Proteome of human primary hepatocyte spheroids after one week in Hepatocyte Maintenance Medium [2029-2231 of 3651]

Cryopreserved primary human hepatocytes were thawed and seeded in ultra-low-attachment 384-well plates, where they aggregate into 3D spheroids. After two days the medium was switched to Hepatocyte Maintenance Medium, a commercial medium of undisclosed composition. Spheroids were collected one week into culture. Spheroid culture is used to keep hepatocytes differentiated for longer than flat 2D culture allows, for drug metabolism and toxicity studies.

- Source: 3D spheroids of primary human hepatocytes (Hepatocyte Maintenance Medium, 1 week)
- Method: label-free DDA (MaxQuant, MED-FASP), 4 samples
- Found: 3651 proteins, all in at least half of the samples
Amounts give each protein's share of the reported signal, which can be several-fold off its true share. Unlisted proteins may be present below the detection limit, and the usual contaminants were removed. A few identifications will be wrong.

2029. DRG1: 14 ppm, detected in 3 of 4
2030. GTF2I: 14 ppm, detected in 3 of 4
2031. CXADR: 14 ppm, detected in 3 of 4
2032. OS9: 14 ppm, detected in 3 of 4
2033. TIMM50: 14 ppm
2034. LEAP2: 14 ppm
2035. NDUFA12: 14 ppm, detected in 2 of 4
2036. PLGRKT: 14 ppm
2037. EIF4G2: 14 ppm
2038. MYO1D: 14 ppm, detected in 3 of 4
2039. GNA13: 14 ppm
2040. PITPNA: 14 ppm
2041. PML: 14 ppm
2042. COPS7A: 14 ppm
2043. NDUFA11: 14 ppm, detected in 3 of 4
2044. ENOPH1: 14 ppm
2045. POLG: 14 ppm
2046. LSM5: 14 ppm, detected in 3 of 4
2047. USP7: 14 ppm
2048. SELENOP: 14 ppm
2049. DENR: 14 ppm
2050. SMS: 14 ppm, detected in 3 of 4
2051. SEC24B: 14 ppm
2052. ARPC5L: 14 ppm
2053. MRPS26: 13 ppm, detected in 3 of 4
2054. ADSL: 13 ppm
2055. APOD: 13 ppm
2056. MYO1E: 13 ppm
2057. MOCOS: 13 ppm
2058. PGLYRP2: 13 ppm
2059. ANKS1B: 13 ppm, detected in 2 of 4
2060. GPT2: 13 ppm
2061. NUP205: 13 ppm
2062. EML2: 13 ppm
2063. FBXO16: 13 ppm, detected in 2 of 4
2064. COX20: 13 ppm, detected in 3 of 4
2065. PPIL3: 13 ppm, detected in 3 of 4
2066. APOC4: 13 ppm
2067. HPCAL1/HPCA: 13 ppm
2068. LBR: 13 ppm, detected in 3 of 4
2069. NDUFS5: 13 ppm
2070. EEF1E1: 13 ppm
2071. PGP: 13 ppm
2072. PROC: 13 ppm, detected in 3 of 4
2073. DES: 13 ppm, detected in 2 of 4
2074. ACOT4: 13 ppm
2075. MAGOHB/MAGOH: 13 ppm, detected in 3 of 4
2076. AKT2: 13 ppm
2077. ABCB10: 13 ppm
2078. DMD: 13 ppm
2079. LANCL1: 13 ppm, detected in 3 of 4
2080. ABLIM1: 13 ppm
2081. SERPINA10: 13 ppm
2082. PPID: 13 ppm
2083. LRBA: 13 ppm
2084. FAM107B: 13 ppm, detected in 2 of 4
2085. SKIC8: 13 ppm, detected in 3 of 4
2086. S100A14: 13 ppm, detected in 3 of 4
2087. RHOT1: 13 ppm
2088. PTDSS1: 13 ppm
2089. MARCHF5: 13 ppm, detected in 3 of 4
2090. TUBB1: 13 ppm
2091. WARS1: 13 ppm
2092. DYNLL2: 13 ppm, detected in 3 of 4
2093. NT5C: 13 ppm
2094. STAT6: 13 ppm
2095. ABCC3: 12 ppm
2096. PDLIM2: 12 ppm
2097. SKIC3: 12 ppm
2098. RO60: 12 ppm, detected in 3 of 4
2099. RBBP4: 12 ppm, detected in 3 of 4
2100. BUB3: 12 ppm
2101. VAMP3/VAMP2: 12 ppm
2102. RCC1: 12 ppm
2103. COPG2: 12 ppm, detected in 3 of 4
2104. SMPD1: 12 ppm, detected in 3 of 4
2105. FAU: 12 ppm, detected in 3 of 4
2106. ERICH5: 12 ppm, detected in 3 of 4
2107. RELA: 12 ppm
2108. UBE2K: 12 ppm, detected in 3 of 4
2109. FHIP2A: 12 ppm
2110. SF1: 12 ppm
2111. VAV2: 12 ppm
2112. HSD17B7: 12 ppm, detected in 3 of 4
2113. GPX1: 12 ppm
2114. CTPS1: 12 ppm
2115. RAB5A: 12 ppm
2116. CLCC1: 12 ppm, detected in 3 of 4
2117. MAN2B1: 12 ppm
2118. HMGB3: 12 ppm
2119. SDF2L1: 12 ppm
2120. SDS: 12 ppm
2121. S100A16: 12 ppm
2122. SHROOM1: 12 ppm
2123. FAS: 12 ppm, detected in 3 of 4
2124. UFD1: 12 ppm, detected in 3 of 4
2125. TOMM20: 12 ppm
2126. UBE2V2: 12 ppm, detected in 3 of 4
2127. SF3A1: 12 ppm
2128. TK2: 12 ppm
2129. UPF1: 12 ppm
2130. SLC33A1: 12 ppm, detected in 3 of 4
2131. ADPGK: 12 ppm
2132. PLOD3: 12 ppm
2133. NDUFB7: 12 ppm
2134. SEPHS1: 12 ppm, detected in 3 of 4
2135. COPS4: 12 ppm, detected in 3 of 4
2136. ARAF: 12 ppm, detected in 3 of 4
2137. SRI: 12 ppm
2138. TMEM33: 12 ppm
2139. ANKFY1: 12 ppm
2140. UBE2I: 12 ppm, detected in 3 of 4
2141. CHCHD2/CHCHD2P9: 12 ppm
2142. ABCB4: 11 ppm
2143. PALM2AKAP2: 11 ppm
2144. MTX2: 11 ppm
2145. IST1: 11 ppm
2146. NDUFV3: 11 ppm, detected in 3 of 4
2147. CHPT1: 11 ppm
2148. ACAD8: 11 ppm
2149. MYG1: 11 ppm
2150. CCDC25: 11 ppm, detected in 2 of 4
2151. NLRX1: 11 ppm
2152. MT-CYB: 11 ppm, detected in 3 of 4
2153. PNN: 11 ppm
2154. HECTD3: 11 ppm
2155. ATP13A1: 11 ppm, detected in 3 of 4
2156. C2: 11 ppm
2157. VAMP8: 11 ppm, detected in 3 of 4
2158. SRP19: 11 ppm
2159. AKAP1: 11 ppm
2160. NUP93: 11 ppm
2161. DCTN3: 11 ppm, detected in 3 of 4
2162. DHRSX: 11 ppm
2163. DPH5: 11 ppm, detected in 3 of 4
2164. GPS1: 11 ppm, detected in 3 of 4
2165. ITGA5: 11 ppm, detected in 3 of 4
2166. SRRT: 11 ppm
2167. GPHN: 11 ppm
2168. MIX23: 11 ppm, detected in 2 of 4
2169. XPNPEP3: 11 ppm
2170. ACBD3: 11 ppm
2171. IYD: 11 ppm, detected in 3 of 4
2172. CYP1A1: 11 ppm
2173. PSME3: 11 ppm, detected in 3 of 4
2174. NHLRC2: 11 ppm, detected in 3 of 4
2175. SAP18: 11 ppm, detected in 3 of 4
2176. PSMD10: 11 ppm, detected in 2 of 4
2177. IGKC: 11 ppm, detected in 2 of 4
2178. IFITM3: 11 ppm
2179. CFHR2: 11 ppm, detected in 3 of 4
2180. DDX46: 11 ppm
2181. SRSF6: 11 ppm
2182. PCDHB12: 11 ppm, detected in 2 of 4
2183. IQGAP1: 11 ppm, detected in 3 of 4
2184. FABP5: 11 ppm, detected in 2 of 4
2185. ERGIC3: 11 ppm, detected in 3 of 4
2186. RSL1D1: 11 ppm
2187. OSGEP: 11 ppm
2188. APOO: 10 ppm
2189. CROT: 10 ppm, detected in 3 of 4
2190. SNRPA1: 10 ppm, detected in 3 of 4
2191. TSNAX: 10 ppm
2192. PNPT1: 10 ppm
2193. VNN2: 10 ppm, detected in 2 of 4
2194. BAG6: 10 ppm
2195. PDCD6: 10 ppm, detected in 3 of 4
2196. BLMH: 10 ppm, detected in 2 of 4
2197. TSPAN6: 10 ppm, detected in 3 of 4
2198. SFXN4: 10 ppm
2199. FAT1: 10 ppm
2200. GRN: 10 ppm
2201. IPO9: 10 ppm
2202. IGHG1: 10 ppm
2203. DAP: 10 ppm, detected in 3 of 4
2204. HPRT1: 10 ppm, detected in 3 of 4
2205. SF3B2: 10 ppm
2206. ACAD10: 10 ppm
2207. TNS1: 10 ppm
2208. CDH2: 10 ppm, detected in 3 of 4
2209. PBXIP1: 10 ppm
2210. ATPAF2: 10 ppm
2211. TDO2: 10 ppm
2212. SPAG9: 10 ppm
2213. CST3: 10 ppm
2214. PBDC1: 10 ppm, detected in 3 of 4
2215. PRPF6: 10 ppm
2216. LEMD2: 10 ppm
2217. COX6B1: 10 ppm
2218. AP2S1: 10 ppm, detected in 3 of 4
2219. SCLY: 10 ppm, detected in 3 of 4
2220. NHERF2: 10 ppm
2221. MRPL47: 10 ppm
2222. COPS2: 10 ppm, detected in 3 of 4
2223. GGT1: 10 ppm
2224. MRPS22: 10 ppm, detected in 3 of 4
2225. AGFG2: 10 ppm, detected in 3 of 4
2226. RPA1: 9.9 ppm, detected in 3 of 4
2227. RAB27A: 9.9 ppm, detected in 3 of 4
2228. ZW10: 9.9 ppm
2229. ESPN: 9.9 ppm, detected in 3 of 4
2230. DAG1: 9.9 ppm, detected in 3 of 4
2231. GBA1: 9.9 ppm